**Cavia porcellus CLCN7, Chloride channel protein**

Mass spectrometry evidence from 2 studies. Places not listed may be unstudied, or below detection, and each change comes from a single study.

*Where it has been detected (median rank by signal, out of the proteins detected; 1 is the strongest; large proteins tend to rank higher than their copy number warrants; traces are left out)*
• choroid: #3900 of 6700 (1 study)
• retina: #4100 of 6600 (1 study)

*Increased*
• left ventricle free wall of guinea pig hearts | aortic constriction plus isoproterenol heart failure vs sham control | 1.4× (n=4)